Protein content of rat bone marrow mesenchymal stromal cells cultured with hydrogels (rows 1–455 of 7295)

Bone marrow mesenchymal stromal cells from a single Sprague-Dawley rat were cultured for three days with either gelatin methacryloyl (GelMA) or bovine serum albumin–polyethylene glycol (BSA-PEG) hydrogels. Both hydrogels are being explored as cartilage-like layers for osteochondral repair scaffolds. Cell pellets from both conditions are pooled here and their proteins ranked by abundance using label-free data-independent acquisition.

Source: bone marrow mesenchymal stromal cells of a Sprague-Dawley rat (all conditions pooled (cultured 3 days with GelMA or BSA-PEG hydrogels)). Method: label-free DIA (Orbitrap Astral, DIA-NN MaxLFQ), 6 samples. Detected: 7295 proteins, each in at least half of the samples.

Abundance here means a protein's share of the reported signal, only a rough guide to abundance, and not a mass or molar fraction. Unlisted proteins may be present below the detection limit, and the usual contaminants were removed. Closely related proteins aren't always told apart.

1. Vimentin (Vim)  2.2%
2. Actin, cytoplasmic 2 (AABR07021573.2)  2.2%
3. Actin, gamma-enteric smooth muscle (Actg2)  2.2%
4. Actin, cytoplasmic 1 (Actb)  1.6%
5. Fibronectin (Fn1)  0.91%
6. Histone H2B type 1 (Q00715)  0.78%
7. Histone H2A (H2ax)  0.65%
8. AHNAK nucleoprotein (Ahnak)  0.6%
9. Galectin-1 (Lgals1)  0.52%
10. Histone H2B (H2bc18)  0.44%
11. Calreticulin (Calr)  0.41%
12. Annexin A2 (Anxa2)  0.38%
13. Tropomyosin alpha-4 chain (Tpm4)  0.36%
14. Glyceraldehyde-3-phosphate dehydrogenase (Gapdh)  0.35%
15. Serpin H1 (Serpinh1)  0.34%
16. Annexin (Anxa2)  0.33%
17. Elongation factor 1-alpha 2 (Eef1a2)  0.33%
18. Tropomyosin beta chain (Tpm2)  0.33%
19. Histone H2B (ENSRNOG00000064540)  0.32%
20. Fibulin 2 (Fbln2)  0.31%
21. Protein disulfide-isomerase (P4hb)  0.3%
22. Myosin light polypeptide 6 (Myl6)  0.29%
23. Protein S100-A10 (S100a10)  0.29%
24. Histone H2A.J (H2aj)  0.29%
25. H1.3 linker histone, cluster member (H4f3)  0.29%
26. 14-3-3 protein epsilon (Ywhae)  0.28%
27. Lamin A/C (Lmna)  0.28%
28. Filamin A (Flna)  0.27%
29. Cathepsin B (Ctsb)  0.27%
30. Ubiquitin-ribosomal protein eS31 fusion protein (Rps27a)  0.27%
31. Calmodulin-1 (Calm1/Calm2/Calm3)  0.27%
32. Peptidyl-cysteine S-nitrosylase GAPDH (AABR07028748.1)  0.26%
33. Histone H4 (H4c2)  0.26%
34. Transgelin (Tagln)  0.25%
35. Peptidyl-prolyl cis-trans isomerase A (Ppia)  0.25%
36. Alpha-actinin-4 (Actn4)  0.25%
37. Tubulin alpha-4A chain (Tuba4a)  0.25%
38. Tropomyosin alpha-1 chain (Tpm1)  0.24%
39. Transgelin-2 (Tagln2)  0.24%
40. Tubulin beta-5 chain (Tubb5)  0.23%
41. ATP synthase F(1) complex subunit alpha, mitochondrial (Atp5f1a)  0.22%
42. Protein disulfide-isomerase A3 (Pdia3)  0.22%
43. Myosin-9 (Myh9)  0.22%
44. Myosin regulatory light chain 12B (Myl12b)  0.22%
45. Tubulin alpha chain (ENSRNOG00000070725)  0.22%
46. Tropomyosin 3 (Tpm3)  0.22%
47. Protein S100-A6 (S100a6)  0.22%
48. Malate dehydrogenase, mitochondrial (Mdh2)  0.21%
49. ADP/ATP translocase 1 (Slc25a4)  0.21%
50. Endoplasmic reticulum chaperone BiP (Hspa5)  0.21%
51. Pyruvate kinase PKLR (Pklr)  0.21%
52. Collagen alpha-1(I) chain (Col1a1)  0.21%
53. Filamin B (Flnb)  0.21%
54. Prosaposin (Psap)  0.21%
55. Chaperonin 10 (AC095947.1)  0.2%
56. ATP synthase F(1) complex catalytic subunit beta, mitochondrial (Atp5f1b)  0.2%
57. Elongation factor 1-alpha 1 (Eef1a1)  0.2%
58. ADP/ATP translocase 2 (Slc25a5)  0.2%
59. Peptidyl-cysteine S-nitrosylase GAPDH (ENSRNOG00000068856)  0.19%
60. Pyruvate kinase (Pkm)  0.19%
61. Endoplasmin (Hsp90b1)  0.18%
62. Trifunctional enzyme subunit alpha, mitochondrial (Hadha)  0.18%
63. Protein S100-A4 (S100a4)  0.18%
64. Tubulin beta chain (Tubb1)  0.18%
65. Heat shock-related 70 kDa protein 2 (Hspa2)  0.17%
66. Similar to polyubiquitin (Ubcl1)  0.17%
67. Protein disulfide-isomerase A6 (Pdia6)  0.17%
68. Lysosome-associated membrane glycoprotein 1 (Lamp1)  0.17%
69. Brain abundant, membrane attached signal protein 1 (Basp1)  0.17%
70. Myosin light chain kinase, smooth muscle (Mylk)  0.17%
71. Peptidyl-prolyl cis-trans isomerase B (Ppib)  0.17%
72. Peroxiredoxin-5, mitochondrial (Prdx5)  0.17%
73. phosphopyruvate hydratase (Eno1)  0.17%
74. Caveolae-associated protein 1 (Cavin1)  0.17%
75. Superoxide dismutase [Mn], mitochondrial (Sod2)  0.16%
76. Heterogeneous nuclear ribonucleoproteins A2/B1 (Hnrnpa2b1)  0.16%
77. Elongation factor 1-beta (Eef1b2)  0.16%
78. Heat shock cognate 71 kDa protein (Hspa8)  0.16%
79. L-lactate dehydrogenase (AC098459.1)  0.16%
80. Pyruvate kinase (ENSRNOG00000065303)  0.15%
81. Peptidyl-cysteine S-nitrosylase GAPDH (ENSRNOG00000065048)  0.15%
82. Methionine--tRNA ligase, cytoplasmic (Mars1)  0.15%
83. Reticulocalbin 1 (Rcn1)  0.15%
84. Cofilin-2 (Cfl2)  0.15%
85. Fructose-bisphosphate aldolase (Aldoa)  0.14%
86. Large ribosomal subunit protein P2 (Rplp2)  0.14%
87. Calumenin (Calu)  0.14%
88. Heat shock protein HSP 90-beta (Hsp90ab1)  0.14%
89. Fibrillin 1 (Fbn1)  0.14%
90. Peptidyl-cysteine S-nitrosylase GAPDH (Gapdh-ps1)  0.14%
91. Metallothionein-2 (Mt2)  0.14%
92. Histone H3.1 (Q6LED0)  0.14%
93. Phosphoglycerate kinase (Pgk1l1)  0.14%
94. Glutamate dehydrogenase 1, mitochondrial (Glud1)  0.14%
95. Nucleoside diphosphate kinase B (Nme2)  0.13%
96. Clathrin heavy chain (Cltc)  0.13%
97. Pituitary tumor-transforming gene 1 protein-interacting protein (Pttg1ip)  0.13%
98. Thymopoietin (Tmpo)  0.13%
99. Pyruvate kinase (Pkml1)  0.13%
100. Myosin-10 (Myh10)  0.13%
101. thioredoxin-dependent peroxiredoxin (ENSRNOG00000062500)  0.13%
102. Tropomyosin alpha-1 chain (Tpm1)  0.13%
103. Aquaporin-1 (Aqp1)  0.13%
104. Caldesmon 1 (Cald1)  0.13%
105. Lysosome-associated membrane glycoprotein 2 (Lamp2)  0.13%
106. Synaptic vesicle membrane protein VAT-1 homolog (Vat1)  0.13%
107. Tetraspanin (Cd81)  0.13%
108. Heterogeneous nuclear ribonucleoprotein A3 (Hnrnpa3)  0.13%
109. Heparan sulfate proteoglycan 2 (Hspg2)  0.13%
110. Thioredoxin-dependent peroxide reductase, mitochondrial (Prdx3)  0.13%
111. Alpha-actinin-1 (Actn1)  0.13%
112. Small ribosomal subunit protein uS13 (Rps18)  0.12%
113. Small ribosomal subunit protein RACK1 (Rack1)  0.12%
114. Heat shock cognate 71 kDa protein (Hsc70-ps1)  0.12%
115. Profilin-1 (Pfn1)  0.12%
116. Large ribosomal subunit protein uL23 (Rpl23a)  0.12%
117. Heat shock cognate 71 kDa protein (Hspa8-ps23)  0.12%
118. Collagen type VIII alpha 1 chain (Col8a1)  0.12%
119. Moesin (Msn)  0.12%
120. Heat shock protein HSP 90-alpha (Hsp90aa1)  0.12%
121. Protein S100-A11 (S100a11)  0.12%
122. Granulin precursor (Grn)  0.12%
123. 10 kDa heat shock protein, mitochondrial (Hspe1)  0.12%
124. Ornithine aminotransferase, mitochondrial (Oat)  0.12%
125. Plastin 1 (Pls1)  0.12%
126. phosphopyruvate hydratase (ENSRNOG00000065518)  0.12%
127. 60 kDa heat shock protein, mitochondrial (Hspd1)  0.12%
128. Heat shock protein beta-1 (Hspb1)  0.11%
129. Myosin light polypeptide 6 (Myl6)  0.11%
130. peptidylprolyl isomerase (Fkbp10)  0.11%
131. Rab GDP dissociation inhibitor beta (Gdi2)  0.11%
132. Rho GDP-dissociation inhibitor 1 (Arhgdia)  0.11%
133. Sparc  0.11%
134. Tubulin beta-3 chain (Tubb3)  0.11%
135. Small ribosomal subunit protein eS8 (Rps8)  0.11%
136. Stress-70 protein, mitochondrial (Hspa9)  0.11%
137. Heat shock cognate 71 kDa protein (Hspa8)  0.11%
138. Aminopeptidase N (Anpep)  0.11%
139. Plastin-3 (Pls3)  0.11%
140. Fibulin-1 (Fbln1)  0.11%
141. Ras-related protein Rab-1A (Rab1A)  0.11%
142. Glyceraldehyde-3-phosphate dehydrogenase (AABR07030729.1)  0.11%
143. Small ribosomal subunit protein eS7 (Rps7)  0.11%
144. Cytochrome c oxidase subunit 5B, mitochondrial (Cox5b)  0.11%
145. 14-3-3 protein zeta/delta (Ywhaz)  0.1%
146. Small ribosomal subunit protein eS19 (Rps19)  0.1%
147. Phosphoglycerate mutase 1 (Pgam1)  0.1%
148. 14-3-3 protein gamma (Ywhag)  0.1%
149. procollagen-lysine 5-dioxygenase (Plod2)  0.1%
150. Thrombospondin 1 (Thbs1)  0.1%
151. Probable phospholipid-transporting ATPase IIB (Atp9b)  0.1%
152. Destrin (Dstn)  0.1%
153. Annexin A1 (Anxa1)  0.1%
154. Tubulin beta chain (Tubb4a)  0.1%
155. Isocitrate dehydrogenase [NADP], mitochondrial (Idh2)  0.1%
156. F-actin-capping protein subunit beta (Capzb)  0.1%
157. Elongation factor 2 (Eef2)  0.1%
158. Voltage-dependent anion-selective channel protein 1 (Vdac1)  0.1%
159. Cofilin-1 (Cfl1)  0.1%
160. Protein-serine/threonine kinase (Pdk3)  0.1%
161. AHNAK nucleoprotein (Ahnak2)  0.1%
162. 40S ribosomal protein S8 (LOC297756)  0.099%
163. Plectin (Plec)  0.097%
164. Thy-1 membrane glycoprotein (Thy1)  0.097%
165. Ubiquitin-associated domain-containing protein 1 (Ubac1)  0.096%
166. SPARC (Sparc)  0.096%
167. Thioredoxin (Txn)  0.096%
168. Ribosomal protein S4, Y-linked 2 (Rps4y2)  0.096%
169. Citrate synthase (Cs)  0.096%
170. GTP-binding protein Rab-3D (Rab3d)  0.096%
171. Sodium/potassium-transporting ATPase subunit alpha-1 (Atp1a1)  0.095%
172. Eukaryotic translation initiation factor 5A (Eif5a2)  0.095%
173. Small ribosomal subunit protein eS6 (Rps6)  0.094%
174. Phosphoglycerate kinase 1 (Pgk1)  0.094%
175. Glucosidase 2 subunit beta (Prkcsh)  0.094%
176. Cytochrome c oxidase subunit 5A, mitochondrial (Cox5a)  0.094%
177. Prohibitin 1 (Phb1)  0.094%
178. Carboxypeptidase (Ctsa)  0.094%
179. Phosphatidylinositol binding clathrin assembly protein (Picalm)  0.092%
180. Periostin (Postn)  0.092%
181. Aldehyde dehydrogenase, mitochondrial (Aldh2)  0.091%
182. Nucleobindin-2 (Nucb2)  0.091%
183. Small ribosomal subunit protein eS1 (Rps3a)  0.09%
184. Nucleophosmin (Npm1)  0.089%
185. phosphopyruvate hydratase (Eno1-ps20)  0.088%
186. Heterogeneous nuclear ribonucleoprotein U (Hnrnpu)  0.088%
187. ATP synthase F1 subunit delta (Atp5f1d)  0.087%
188. Large ribosomal subunit protein eL22 (Rpl22)  0.087%
189. Peptidyl-prolyl cis-trans isomerase FKBP9 (Fkbp9)  0.087%
190. Ribosomal protein (ENSRNOG00000067865)  0.087%
191. 5'-nucleotidase (Nt5e)  0.087%
192. Cytoskeleton-associated protein 4 (Ckap4)  0.087%
193. Large ribosomal subunit protein eL6 (Rpl6)  0.086%
194. Large ribosomal subunit protein P1 (Rplp1)  0.086%
195. Matrix Gla protein (Mgp)  0.086%
196. VPS26 retromer complex component B (Vps26b)  0.086%
197. Mago homolog B, exon junction complex subunit (Magohb)  0.085%
198. Small ribosomal subunit protein uS15 (Rps13l1)  0.085%
199. Translocon-associated protein subunit alpha (Ssr1)  0.085%
200. Eukaryotic initiation factor 4A-I (Eif4a1)  0.085%
201. Dipeptidyl peptidase 2 (Dpp7)  0.085%
202. Fibulin-5 (Fbln5)  0.084%
203. Serine protease HTRA1 (Htra1)  0.084%
204. Signal transducing adapter molecule 2 (Stam2)  0.084%
205. Dihydrolipoyl dehydrogenase, mitochondrial (Dld)  0.083%
206. Small ribosomal subunit protein eS25 (Rps25)  0.083%
207. Calponin-3 (Cnn3)  0.082%
208. S5 DRBM domain-containing protein (AC136661.1)  0.082%
209. peptidylprolyl isomerase (Fkbp7)  0.082%
210. 60S ribosomal protein L7a (ENSRNOG00000070681)  0.082%
211. Beta-galactosidase (Glb1)  0.082%
212. Peptidyl-prolyl cis-trans isomerase (Ppial4g)  0.081%
213. Ras-related protein Rap-1b (Rap1b)  0.081%
214. Peroxiredoxin-1 (Prdx1)  0.08%
215. Calpastatin (Cast)  0.08%
216. Heterogeneous nuclear ribonucleoprotein K (Hnrnpk)  0.08%
217. Aconitate hydratase, mitochondrial (Aco2)  0.08%
218. Tubulin alpha-1C chain (Tuba1c)  0.079%
219. Thioredoxin domain-containing protein (ENSRNOG00000066549)  0.079%
220. Triosephosphate isomerase (Tpi1)  0.079%
221. Guanine deaminase (Gda)  0.079%
222. Large ribosomal subunit protein uL3 (Rpl3)  0.079%
223. Heterogeneous nuclear ribonucleoprotein A1 (Hnrnpa1)  0.079%
224. Large ribosomal subunit protein uL11 (Rpl12)  0.079%
225. Staphylococcal nuclease domain-containing protein 1 (Snd1)  0.078%
226. Small ribosomal subunit protein bS16m (Mrps16)  0.078%
227. Small ribosomal subunit protein uS19 (Rps15)  0.078%
228. Small ribosomal subunit protein uS2 (Rpsa)  0.078%
229. Lysosomal alpha-glucosidase (Gaa)  0.078%
230. F-actin-capping protein subunit alpha-2 (Capza2)  0.078%
231. Large ribosomal subunit protein uL15 (Rpl27a)  0.077%
232. DNA-dependent protein kinase catalytic subunit (Prkdc)  0.077%
233. NADH-cytochrome b5 reductase 3 (Cyb5r3)  0.077%
234. protein disulfide-isomerase (Txndc5)  0.076%
235. KH type-2 domain-containing protein (ENSRNOG00000068437)  0.076%
236. Aspartate aminotransferase, mitochondrial (Got2)  0.075%
237. Transitional endoplasmic reticulum ATPase (Vcp)  0.075%
238. Leucine-rich repeat-containing protein 59 (Lrrc59)  0.075%
239. Prolyl 4-hydroxylase subunit alpha-1 (P4ha1)  0.075%
240. Annexin A5 (Anxa5)  0.075%
241. Phosphoribosyl pyrophosphate synthetase-associated protein 1 (Prpsap1)  0.075%
242. Large ribosomal subunit protein uL15 (Rpl27al7)  0.075%
243. Ras-related protein Rab-7a (Rab7a)  0.074%
244. Rho-related GTP-binding protein RhoC (Rhoc)  0.074%
245. Filamin-C (Flnc)  0.074%
246. Small ribosomal subunit protein eS21 (Rps21)  0.074%
247. Small ribosomal subunit protein uS4 (Rps9)  0.074%
248. Large ribosomal subunit protein uL16 (Rpl10l2)  0.074%
249. Large ribosomal subunit protein uL13 (Rpl13a)  0.074%
250. Electron transfer flavoprotein subunit alpha, mitochondrial (Etfa)  0.073%
251. Myosin light chain 12B (Myl12a)  0.073%
252. Guanine deaminase (Gda)  0.073%
253. Beta-hexosaminidase subunit beta (Hexb)  0.073%
254. 60S ribosomal protein L13 (ENSRNOG00000062895)  0.073%
255. Large ribosomal subunit protein uL1 (Rpl10a)  0.073%
256. Non-selective voltage-gated ion channel VDAC2 (Vdac2)  0.073%
257. Large ribosomal subunit protein uL4 (Rpl4)  0.072%
258. Nucleophosmin (ENSRNOG00000070424)  0.072%
259. Heterogeneous nuclear ribonucleoprotein U-like 1 (Hnrnpul1)  0.072%
260. ADP-ribosylation factor (Arf4)  0.072%
261. Surfeit locus protein 1 (Surf1)  0.072%
262. Cysteine and glycine-rich protein 2 (Csrp2)  0.072%
263. Superoxide dismutase [Cu-Zn] (Sod1)  0.072%
264. Microtubule-associated protein 1A (Map1a)  0.071%
265. Calumenin (Calu)  0.071%
266. Enhancer of rudimentary homolog (Erh)  0.071%
267. Large ribosomal subunit protein eL33 (Rpl35a)  0.071%
268. Calmodulin 2 (Calm2)  0.071%
269. CCN family member 2 (Ccn2)  0.071%
270. Tripeptidyl-peptidase 1 (Tpp1)  0.071%
271. Large ribosomal subunit protein uL2 (Rpl8)  0.071%
272. Caveolin-1 (Cav1)  0.071%
273. Sodium/potassium-transporting ATPase subunit alpha-2 (Atp1a2)  0.07%
274. Large ribosomal subunit protein eL31 (Rpl31)  0.07%
275. Glutaredoxin-1 (Glrx)  0.07%
276. Large ribosomal subunit protein uL22 (Rpl17)  0.07%
277. Small ribosomal subunit protein uS15 (Rps13)  0.069%
278. RRM domain-containing protein (Pabpc1l2a)  0.069%
279. Myosin-11 (Myh11)  0.069%
280. Heterogeneous nuclear ribonucleoprotein F (Hnrnpf)  0.069%
281. Heterogeneous nuclear ribonucleoprotein D0 (Hnrnpd)  0.069%
282. Elongation factor 1-gamma (Eef1g)  0.068%
283. Dolichyl-diphosphooligosaccharide--protein glycosyltransferase 48 kDa subunit (Ddost)  0.068%
284. NPC intracellular cholesterol transporter 2 (Npc2)  0.068%
285. LIM domain and actin-binding protein 1 (Lima1)  0.068%
286. Nucleolin (Ncl)  0.068%
287. LIM and SH3 domain protein 1 (Lasp1)  0.068%
288. Heterogeneous nuclear ribonucleoprotein A/B (Hnrnpab)  0.068%
289. Reticulocalbin-3 (Rcn3)  0.067%
290. Large ribosomal subunit protein eL27 (Rpl27)  0.067%
291. Heterogeneous nuclear ribonucleoproteins C1/C2-like (Hnrnpc)  0.067%
292. Peroxiredoxin-6 (Prdx6)  0.067%
293. Galectin-3 (Lgals3)  0.067%
294. Dolichyl-diphosphooligosaccharide--protein glycosyltransferase subunit 1 (Rpn1)  0.066%
295. Protein MON2 homolog (Mon2)  0.066%
296. Ribosome binding protein 1 (Rrbp1)  0.066%
297. Small ribosomal subunit protein uS11 (Rps14)  0.066%
298. Collagen type XII alpha 1 chain (Col12a1)  0.065%
299. Large ribosomal subunit protein eL18 (Rpl18)  0.065%
300. Glucosidase II alpha subunit (Ganab)  0.065%
301. phosphoenolpyruvate carboxykinase (GTP) (Pck2)  0.065%
302. 40S ribosomal protein S12 (Rps12l11)  0.065%
303. Guanine nucleotide-binding protein G(s) subunit alpha isoforms short (Gnas)  0.065%
304. Dihydropyrimidinase-related protein 3 (Dpysl3)  0.065%
305. Large ribosomal subunit protein uL10 (Rplp0)  0.065%
306. Guanine nucleotide-binding protein G(i) subunit alpha-2 (Gnai2)  0.065%
307. Torsin-1A (Tor1a)  0.064%
308. Calponin (Cnn2)  0.064%
309. Large ribosomal subunit protein uL14 (Rpl23)  0.064%
310. Small ribosomal subunit protein uS17 (Rps11)  0.064%
311. Myristoylated alanine-rich C-kinase substrate (Marcks)  0.064%
312. ATP synthase peripheral stalk subunit OSCP, mitochondrial (Atp5po)  0.063%
313. Fus RNA binding protein (Fus)  0.063%
314. Unconventional myosin-Ic (Myo1c)  0.063%
315. Vinculin (Vcl)  0.063%
316. Small ribosomal subunit protein eS26 (Rps26)  0.063%
317. Heterogeneous nuclear ribonucleoprotein A3-like (LOC100911361)  0.063%
318. MICOS complex subunit MIC60 (Immt)  0.063%
319. Septin-7 (Septin7)  0.062%
320. Small ribosomal subunit protein eS27-like (Rps27l)  0.062%
321. Collagen type I alpha 2 chain (Col1a2)  0.062%
322. Biglycan (Bgn)  0.062%
323. Peroxiredoxin-2 (Prdx2)  0.062%
324. L-lactate dehydrogenase B chain (Ldhb)  0.061%
325. Small ribosomal subunit protein uS5 C-terminal domain-containing protein (ENSRNOG00000063280)  0.061%
326. Large ribosomal subunit protein uL24 (Rpl26)  0.061%
327. Large ribosomal subunit protein uL29 (Rpl35)  0.061%
328. Filamin A (Flna)  0.061%
329. Ganglioside GM2 activator (Gm2a)  0.061%
330. EH domain-containing protein 1 (Ehd1)  0.061%
331. Macrophage migration inhibitory factor (Mifl2)  0.061%
332. Small ribosomal subunit protein eS4 (Rps4x)  0.061%
333. Ras-related C3 botulinum toxin substrate 1 (Rac1)  0.061%
334. Carboxypeptidase Q (Cpq)  0.061%
335. Histone-binding protein RBBP7 (Rbbp7)  0.06%
336. Translocon-associated protein subunit delta (Ssr4)  0.06%
337. Aspartate aminotransferase, mitochondrial (ENSRNOG00000064101)  0.06%
338. Cathepsin D (Ctsd)  0.06%
339. Septin-11 (Septin11)  0.06%
340. Small ribosomal subunit protein uS3 (Rps3)  0.06%
341. ATP synthase F(1) complex subunit gamma, mitochondrial (Atp5f1c)  0.06%
342. Transmembrane emp24 domain-containing protein 2 (Tmed2)  0.06%
343. Myosin regulatory light polypeptide 9 (Myl9)  0.059%
344. Periostin (Postn)  0.059%
345. Nidogen 1 (Nid1)  0.059%
346. Integrin beta (Itgb1)  0.059%
347. Gelsolin (Gsn)  0.059%
348. Transcription intermediary factor 1-beta (Trim28)  0.059%
349. Elastin microfibril interfacer 1 (Emilin1)  0.058%
350. Dihydropyrimidinase-related protein 2 (Dpysl2)  0.058%
351. Heterogeneous nuclear ribonucleoprotein H2 (Hnrnph2)  0.058%
352. Lactadherin (Mfge8)  0.058%
353. Myeloid-associated differentiation marker (Myadm)  0.058%
354. Caveolae-associated protein 3 (Cavin3)  0.058%
355. Large ribosomal subunit protein uL5 (Rpl11)  0.058%
356. procollagen-proline 4-dioxygenase (P4ha2)  0.057%
357. RRM domain-containing protein (AABR07048397.1)  0.057%
358. Ras-related protein Rap-1A (Rap1a)  0.057%
359. GTP-binding nuclear protein Ran (Ran)  0.056%
360. Septin-2 (Septin2)  0.056%
361. Vesicle-associated membrane protein-associated protein A (Vapa)  0.056%
362. Heterogeneous nuclear ribonucleoprotein M (Hnrnpm)  0.056%
363. dihydrolipoyl dehydrogenase (ENSRNOG00000069392)  0.056%
364. Protein disulfide-isomerase A4 (Pdia4)  0.056%
365. Calnexin (Canx)  0.056%
366. Cytochrome c oxidase subunit 6C-2 (Cox6c2)  0.056%
367. 10-formyltetrahydrofolate dehydrogenase (Aldh1l2)  0.056%
368. Ezrin (Ezr)  0.056%
369. Glucosylceramidase (Gba1)  0.055%
370. Trifunctional enzyme subunit beta, mitochondrial (Hadhb)  0.055%
371. Small ribosomal subunit protein eS28 (Rps28)  0.055%
372. Platelet-activating factor acetylhydrolase IB subunit alpha (Pafah1b1)  0.055%
373. Small ribosomal subunit protein uS10 (Rps20)  0.055%
374. Proteasome subunit alpha type-1 (Psma1)  0.055%
375. EGF containing fibulin extracellular matrix protein 2 (Efemp2)  0.055%
376. Adenine phosphoribosyltransferase (Aprt)  0.055%
377. Triosephosphate isomerase (Tpi1l1)  0.054%
378. Prolow-density lipoprotein receptor-related protein 1 (Lrp1)  0.054%
379. Small ribosomal subunit protein uS13 (Rps18l3)  0.054%
380. Cysteine and glycine-rich protein 1 (Csrp1)  0.054%
381. Large ribosomal subunit protein uL30 (Rpl7)  0.053%
382. Large ribosomal subunit protein eL14 (Rpl14)  0.053%
383. High density lipoprotein binding protein (Hdlbp)  0.053%
384. ADP-ribosylation factor 3 (Arf3)  0.053%
385. Malate dehydrogenase, cytoplasmic (Mdh1)  0.053%
386. Solute carrier family 25 member 3 (Slc25a3)  0.053%
387. Eukaryotic translation initiation factor 4 gamma 2 (Eif4g2)  0.053%
388. Armadillo repeat-containing protein 10 (Armc10)  0.053%
389. Large ribosomal subunit protein uL18 (Rpl5)  0.053%
390. Enoyl-CoA hydratase, mitochondrial (Echs1)  0.053%
391. Guanine nucleotide-binding protein G(I)/G(S)/G(T) subunit beta-1 (Gnb1)  0.053%
392. Zyxin (Zyx)  0.052%
393. Annexin (Anxa6)  0.052%
394. EH domain-containing protein 2 (Ehd2)  0.052%
395. Myosin regulatory light chain RLC-A (Rlc-a)  0.052%
396. LRP chaperone MESD (Mesd)  0.052%
397. Small ribosomal subunit protein uS15 (Rps13)  0.052%
398. Elongation factor 1-delta (Eef1d)  0.052%
399. WD repeat-containing protein 1 (Wdr1)  0.052%
400. Small ribosomal subunit protein eS10 (Rps10)  0.051%
401. N-acetylglucosamine-6-sulfatase (Gns)  0.051%
402. Large ribosomal subunit protein eL20 (Rpl18a)  0.051%
403. Macrophage migration inhibitory factor (Mif)  0.051%
404. Actin-related protein 2 (Actr2)  0.051%
405. Transmembrane emp24 domain-containing protein 10 (Tmed10)  0.051%
406. 60S ribosomal protein L7a (AC128901.1)  0.05%
407. Ribosomal protein L15 (Rpl15l1)  0.05%
408. ADP-ribosylation factor 4 (Arf4)  0.05%
409. Beta-hexosaminidase subunit alpha (Hexa)  0.05%
410. Eukaryotic translation initiation factor 5A-1 (Eif5a)  0.049%
411. WASH complex subunit 2 (Washc2)  0.049%
412. Small ribosomal subunit protein uS4 (Rps9l1)  0.049%
413. Inhibitor of nuclear factor kappa-B kinase-interacting protein (Ikbip)  0.049%
414. Adenosine 5'-monophosphoramidase HINT1 (Hint1)  0.049%
415. Rho-related GTP-binding protein RhoB (Rhob)  0.048%
416. Retinoid-inducible serine carboxypeptidase (Scpep1)  0.048%
417. PDZ and LIM domain protein 5 (Pdlim5)  0.048%
418. PDZ and LIM domain protein 1 (Pdlim1)  0.048%
419. Actin-related protein 2/3 complex subunit 4 (Arpc4)  0.048%
420. Spectrin, alpha, non-erythrocytic 1 (Sptan1)  0.048%
421. Histone H1.5 (H1-5)  0.048%
422. Endoplasmic reticulum resident protein 29 (Erp29)  0.048%
423. Pro-cathepsin H (Ctsh)  0.048%
424. Integrin subunit alpha 11 (Itga11)  0.048%
425. Protein lin-54 homolog (Lin54)  0.048%
426. Large ribosomal subunit protein eL34 (Rpl34)  0.048%
427. Polypyrimidine tract-binding protein 1 (Ptbp1)  0.048%
428. Eukaryotic initiation factor 4A-II (Eif4a2)  0.048%
429. High mobility group protein B1 (Hmgb1)  0.048%
430. Thioredoxin domain-containing protein 12 (Txndc12)  0.048%
431. Moesin (Msn)  0.047%
432. Large ribosomal subunit protein eL19 (Rpl19)  0.047%
433. Myeloid-derived growth factor (Mydgf)  0.047%
434. T-complex protein 1 subunit epsilon (Cct5)  0.047%
435. Four and a half LIM domains protein 2 (Fhl2)  0.047%
436. Heterogeneous nuclear ribonucleoprotein U-like 2 (Hnrnpul2)  0.047%
437. Transmembrane emp24 domain-containing protein 9 (Tmed9)  0.047%
438. V-type proton ATPase subunit (Atp6v0d1)  0.047%
439. peptidylprolyl isomerase (Fkbp2)  0.047%
440. ADP-ribosylation factor 1 (Arf1)  0.047%
441. Endoplasmic reticulum resident protein 44 (Erp44)  0.047%
442. Cysteine and glycine-rich protein 2 (ENSRNOG00000066789)  0.047%
443. Talin 1 (Tln1)  0.047%
444. Glutathione S-transferase Mu 5 (Gstm5)  0.046%
445. Phosphatidylethanolamine binding protein 1 (Pebp1)  0.046%
446. Latent-transforming growth factor beta-binding protein 1 (Ltbp1)  0.046%
447. Amine oxidase (G6pc1)  0.046%
448. Cytochrome c, somatic (Cycs)  0.046%
449. Microtubule-associated protein (Map4)  0.046%
450. Lysosome membrane protein 2 (Scarb2)  0.046%
451. D-dopachrome decarboxylase (Ddt)  0.046%
452. 40S ribosomal protein S15a (Rps15a-ps3)  0.046%
453. Non-POU domain-containing octamer-binding protein (Nono)  0.046%
454. Mesencephalic astrocyte-derived neurotrophic factor (Manf)  0.046%
455. Sarcoplasmic/endoplasmic reticulum calcium ATPase 2 (Atp2a2)  0.046%

The most abundant proteins are cytoskeletal, led by vimentin, actins, tropomyosins and transgelins. Extracellular matrix and collagen-processing proteins, including fibronectin, fibulin 2, Serpin H1 (the collagen chaperone HSP47) and protein disulfide-isomerase, also rank highly, consistent with fibroblast-like stromal cells. Actin isoforms share most of their peptides, so the split between cytoplasmic and smooth muscle forms is uncertain. All six samples derive from cells of one rat, so they are repeated cultures rather than independent animals.